## ACOX2, Peroxisomal acyl-coenzyme A oxidase 2, Homo sapiens

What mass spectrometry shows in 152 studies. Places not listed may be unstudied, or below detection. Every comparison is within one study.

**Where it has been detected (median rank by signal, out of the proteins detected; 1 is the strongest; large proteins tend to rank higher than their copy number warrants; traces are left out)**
- hepatocytes  no. 200 of 3500 (7 studies, 150 to 450)
- liver  no. 320 of 4700 (20 studies, middle half 240 to 570)
- hepatocyte spheroids  no. 350 of 3200 (3 studies, 190 to 500)
- primary hepatocytes  no. 450 of 4900 (3 studies, 390 to 510)
- liver spheroids  no. 420 of 3700 (2 studies, 380 to 460)
- kidney tubules  no. 560 of 5000 (1 study)
- mammary xenograft tumor (Homo sapiens with Mus musculus)  no. 770 of 8100 (1 study)
- kidney tubulointerstitium  no. 770 of 6800 (1 study)
- kidney cortex  no. 730 of 4600 (2 studies, 710 to 750)
- intestinal organoid monolayers (Homo sapiens with microbial community)  no. 990 of 6300 (1 study)
- jejunal enterocytes  no. 1200 of 6200 (1 study)
- kidney  no. 870 of 3100 (8 studies, middle half 670 to 920)
- tubulointerstitium  no. 610 of 1300 (1 study)
- colorectal cancer organoids  no. 1400 of 6200 (1 study)
- jejunal mucosa  no. 1500 of 6400 (1 study)
- liver microtissues  no. 740 of 1300 (1 study)
- choroid plexus organoids  no. 1600 of 6300 (1 study)
- soleus muscle  no. 1700 of 5800 (1 study)
- hepatic stellate cells  no. 1900 of 6400 (1 study)
- thoracic aorta  no. 1900 of 6800 (1 study)
- valve interstitial cells  no. 2100 of 7600 (1 study)
- metastatic pancreatic ductal adenocarcinoma tumor  no. 2200 of 7000 (1 study)
- induced hepatocytes  no. 2000 of 5900 (1 study)
- heart left ventricle  no. 2100 of 5500 (3 studies, 1900 to 2500)
- adipocytes  no. 1900 of 3700 (2 studies, 1700 to 2000)
- cultured adipocytes  no. 2400 of 6000 (1 study)
- HepAD38 cells  no. 2100 of 4400 (1 study)
- liver metastasis  no. 2700 of 7000 (1 study)
- intestine  no. 1600 of 2600 (1 study)
- adrenal gland  no. 2800 of 6900 (2 studies, 2700 to 2800)
- brown adipocytes  no. 1800 of 3100 (1 study)
- left ventricle  no. 2500 of 5600 (4 studies, 2200 to 3300)
- HepG2 cells  no. 2900 of 7200 (15 studies, middle half 2300 to 4000)
- mesenchymal stem cells  no. 3000 of 7500 (1 study)
- bone marrow mesenchymal stem cells  no. 2300 of 4000 (1 study)
- skin fibroblasts  no. 3100 of 7300 (2 studies, 2700 to 3500)
- TT cells  no. 3300 of 8100 (1 study)
- SW1463 cells  no. 3500 of 8600 (1 study)
- myocardium  no. 3000 of 6000 (1 study)
- lung  no. 3800 of 9800 (2 studies, 3100 to 4500)
- temporal artery  no. 2500 of 4200 (1 study)
- heart  no. 2500 of 4200 (1 study)
- occipital artery  no. 2500 of 4200 (1 study)
- colon organoids  no. 2900 of 5400 (2 studies, 2000 to 3700)
- left atrium  no. 2900 of 5300 (1 study)
- synovial fibroblasts  no. 3100 of 6000 (1 study)
- anterior lens capsule  no. 3000 of 5500 (1 study)
- C3A cells  no. 2400 of 3400 (1 study)
- dermal fibroblasts  no. 3600 of 7500 (2 studies, 3500 to 3700)
- cerebral organoids  no. 3500 of 6900 (2 studies, 2500 to 4600)
- right atrium  no. 3100 of 5200 (2 studies)
- VL-17A cells  no. 3300 of 6100 (1 study)
- bone marrow mesenchymal stromal cells  no. 3000 of 4800 (2 studies, 2500 to 3400)
- bile duct  no. 3000 of 4600 (1 study)
- skin tumor  no. 3600 of 6500 (1 study)
- retinal pigment epithelium  no. 3700 of 7100 (1 study)
- LS180 cells  no. 4700 of 11000 (1 study)
- interventricular septum  no. 3500 of 5400 (1 study)
- LNCaP AI cells  no. 3900 of 6700 (1 study)
- testis  no. 3600 of 5700 (1 study)
- D283 Med cells  no. 4800 of 9600 (1 study)
- GP2d cells  no. 3900 of 6200 (1 study)
- synovial membrane  no. 4100 of 7000 (1 study)
- cardiac organoids  no. 4100 of 6600 (1 study)
- LS174T cells  no. 4000 of 6000 (1 study)
- glioblastoma  no. 4700 of 8300 (2 studies, 3900 to 5500)
- jejunal enteroids  no. 4400 of 6700 (1 study)
- LS1034 cells  no. 4800 of 7900 (1 study)
- white matter  no. 4700 of 6900 (1 study)
- IMR-90 cells  no. 5600 of 8500 (1 study)
- iPSC-derived cardiomyocytes  no. 5700 of 8500 (2 studies, 4000 to 7300)
- kidney tubular epithelial cells  no. 5900 of 9200 (1 study)
- Huh7 cells  no. 6400 of 10000 (2 studies, 5300 to 7400)
- prefrontal cortex  no. 5800 of 8500 (1 study)
- colorectal tumor  no. 6800 of 10000 (1 study)

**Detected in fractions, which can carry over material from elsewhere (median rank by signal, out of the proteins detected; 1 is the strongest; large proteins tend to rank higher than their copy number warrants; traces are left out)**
- liver, low-speed pellet  no. 160 of 3600 (1 study)
- retinal pigment epithelium, mitochondria-enriched fraction  no. 260 of 4100 (1 study)
- liver, mitochondria  no. 94 of 480 (1 study)
- liver, S9 fraction  no. 130 of 850 (1 study)
- liver, microsomes  no. 520 of 3800 (1 study)
- liver, RIPA-soluble fraction  no. 600 of 2200 (1 study)

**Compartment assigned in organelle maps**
- peroxisome  liver, SGBS adipocytes
- cytosol (UniProt gives peroxisome)  SGBS preadipocytes

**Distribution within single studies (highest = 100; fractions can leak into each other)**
- CAL-51 cells 100, HCC1419 cells 56, T47D cells 43, HCC1143 cells 40, down to BT-20 cells 20
- hepatocytes 100, Kupffer cells 11, hepatic stellate cells 2, liver sinusoidal endothelial cells 1
- TT cells 100
- white adipose tissue 100, adipocytes 96, stromal vascular fraction 36

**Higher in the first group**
- CT5-3hTERT cancer-associated fibroblast spheroids; luminespib vs DMSO: 4.3x (n=3)
- normal human dermal fibroblasts cultured in vitro; conversion into adipocyte-like cells vs non-converted fibroblasts: 4.9x (n=6)
- adipocytes differentiated in culture from stromal vascular fraction cells of human subcutaneous adipose tissue; rosiglitazone vs solvent control: 2.5x (n=7)
- laser-microdissected epithelial cells from human fallopian tube lesions and high-grade serous carcinoma; STIL vs FOXJ1-negative epithelium: 1.5x (n=8)
- proliferative early-passage human IMR90 lung fibroblasts; Inflachromene (5 days) vs untreated: 1.6x (n=3)
- proliferative early-passage human IMR90 lung fibroblasts; serum starvation (0.01% FBS, 1 day) vs complete medium: 2.6x (n=3)
- induced hepatocytes differentiated from human iPSCs in culture vs human induced pluripotent stem cells; induced hepatocytes vs iPSCs, both control: quantified only in iHep control (n=5)
- H9 human embryonic stem cells differentiating into induced neurons by NGN2 induction; day 6 vs day 0 of neuronal differentiation: 1.7x (n=2)
- H9 human embryonic stem cells differentiating into induced neurons by NGN2 induction; day 8 vs day 0 of neuronal differentiation: 4.4x (n=2)
- H9 human embryonic stem cells differentiating into induced neurons by NGN2 induction; day 10 vs day 0 of neuronal differentiation: 4.2x (n=2)
- H9 human embryonic stem cells differentiating into induced neurons by NGN2 induction; day 12 vs day 0 of neuronal differentiation: 4x (n=2)
- human Ff-I01 iPSCs differentiated into hepatocyte-like cells in 2D culture; day 4 of differentiation vs day 0 iPSCs: 1.8x (n=2)
- human Ff-I01 iPSCs differentiated into hepatocyte-like cells in 2D culture; day 9 of differentiation vs day 0 iPSCs: 2.1x (n=3)
- human Ff-I01 iPSCs differentiated into hepatocyte-like cells in 2D culture; day 11 of differentiation vs day 0 iPSCs: 4.5x (n=3)
- human Ff-I01 iPSCs differentiated into hepatocyte-like cells in 2D culture; day 13 of differentiation vs day 0 iPSCs: 12x (n=3); this study has 2 more such comparisons
- human jejunal enteroids derived from adult stem cells; basal-out suspension culture vs Matrigel culture, both in differentiation medium for 6 days: 8.7x (n=4)
- human jejunal enteroids derived from adult stem cells; apical-out suspension culture vs Matrigel culture, both in differentiation medium for 6 days: 7.3x (n=4)
- fresh-frozen tumour tissue from patients with liver or bile duct cancers; hepatocellular carcinoma vs intrahepatic cholangiocarcinoma on normal liver: 12x (n=6)
- human LNCaP cells; compound T (48 h) vs DMSO: 1.7x (n=3)

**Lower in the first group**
- surgically resected breast tissue from patients with triple-negative breast cancer; triple-negative breast tumor vs matched adjacent non-tumor tissue: 2.3x (n=9)
- human C3A hepatocellular carcinoma cells; 3D culture vs 2D culture: 2.2x (n=3)
- human Calu-3 lung adenocarcinoma cells; ancestral SARS-CoV-2 (7 days) vs UV-inactivated ancestral virus: 1.3x (n=3)
- hepatic progenitor cells (day 9 of differentiation) derived from human embryonic stem cells; HNF4A DNA-binding domain deletion vs wild type, at day 9: quantified only in Day 9 WT (n=4)
- immature hepatocytes (day 16 of differentiation) derived from human embryonic stem cells; HNF4A DNA-binding domain deletion vs wild type, at day 16: quantified only in Day 16 WT (n=4)
- NP-40-insoluble fraction of human IMR90 lung fibroblasts; replicative senescent vs proliferative: 1.8x (n=4)
- NP-40-insoluble fraction of human IMR90 lung fibroblasts; replicative senescent vs proliferative, both ATP-supplemented: 1.7x (n=4)
- total lysate of human IMR90 lung fibroblasts; replicative senescent vs proliferative: 2.2x (n=4)
- human IMR90 lung fibroblasts; replicative senescent vs proliferative cells: 1.8x (n=4)
- human IMR90 lung fibroblasts; replicative senescence vs proliferative: 1.8x (n=4)
- human IMR90 lung fibroblasts; replicative senescence vs proliferative, both treated with 8 uM Bortezomib for 4 h: 2.3x (n=4)
- human induced pluripotent stem cells 201B7 vs human dermal fibroblasts HDF1388 in culture; iPSC 201B7 vs parental dermal fibroblasts: quantified only in Fibroblasts (n=3)
- intestinal biopsies (ileum or colon) from newly diagnosed, treatment-naive patients and healthy controls; Crohn's disease vs healthy control: 2.5x (n=67)
- adjacent non-tumour kidney tissue from patients with chromophobe renal cell carcinoma; chromophobe renal cell carcinoma tumour vs adjacent healthy kidney tissue: quantified only in healthy kidney (n=10)
- liver tissue from patients with hepatocellular carcinoma; hepatocellular carcinoma tumor vs adjacent non-tumor tissue: 3.8x (n=124)
- liver tissue of hepatocellular carcinoma patients; hepatocellular carcinoma tumor vs matched adjacent non-tumor tissue: 5.2x (n=8)
- formalin-fixed paraffin-embedded liver tissue from patients with hepatocellular carcinoma; lymphocyte-rich hepatocellular carcinoma vs adjacent normal tissue: 1.9x (n=13)
- immune cell-depleted cell pellets (tumor, hepatocyte and stromal cells) from liver tissue of patients with hepatocellular carcinoma; hepatocellular carcinoma tumor vs adjacent non-tumorous liver: 2.4x (n=29)
- RIPA-soluble protein fraction of human liver tissue; severe alcohol-related hepatitis vs healthy liver: 4.2x (n=11)
- RIPA-soluble protein fraction of human liver tissue; severe alcohol-related hepatitis vs alcohol-related cirrhosis: 2.7x (n=12)
- RIPA-insoluble protein fraction of human liver tissue; severe alcohol-related hepatitis vs healthy liver: 6.3x (n=11)
- RIPA-insoluble protein fraction of human liver tissue; severe alcohol-related hepatitis vs alcohol-related cirrhosis: 4.8x (n=11)
- lung tissue of non-small cell lung cancer patients; lung tumor vs normal tumor-adjacent tissue: 1.5x (n=25)
- early-stage non-small cell lung cancer tumours; squamous cell carcinoma vs adenocarcinoma: 1.8x (n=32)
- early-stage non-small cell lung cancer tumours; large cell carcinoma vs adenocarcinoma: 1.5x (n=22)
- early-stage non-small cell lung cancer tumours; large cell neuroendocrine carcinoma vs adenocarcinoma: 1.5x (n=10)
- human induced pluripotent stem cell-derived retinal pigment epithelium monolayers; 48 h after enzymatic dissociation vs undissociated monolayer: 1.3x (n=3)
- human SW1222 colorectal cancer cells; acidic pH 6.4 vs pH 7.4, both in hypoxia: 1.9x (n=3)

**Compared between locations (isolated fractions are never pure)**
- Homo sapiens; primary adipocytes vs stromal vascular fraction: 2.6x higher (n=7)
- extracellular vesicles isolated by density gradient from postmortem brain tissue of individuals with Alzheimer's disease; density fraction 7 (mitochondria-enriched EVs) vs fraction 4 (endo-lysosomal-enriched EVs): 3.8x higher (n=8)
- cortical brain tissue of healthy adult humans; isolated cerebral vessels vs bulk cortical tissue: 3.7x higher (n=4)
- laser-microdissected epithelial cells from human fallopian tube lesions and high-grade serous carcinoma; FOXJ1-positive vs FOXJ1-negative epithelium: 1.6x lower (n=25)
- Homo sapiens; hepatic stellate cells vs hepatocytes: 54x lower (n=3)
- Homo sapiens; HepG2 cells vs PH5CH hepatocytes: quantified only in HepG2 (n=3)
- Homo sapiens; liver sinusoidal endothelial cells vs hepatocytes: 400x lower (n=3)
- Homo sapiens; whole adipose tissue vs stromal vascular fraction: 2.8x higher (n=7)

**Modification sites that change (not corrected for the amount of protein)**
- Y669 phosphorylation (Q99424): human PANC-1 pancreatic carcinoma cells; vvDD-IL2 vaccinia virus infection vs mock: 1.8x higher (n=4)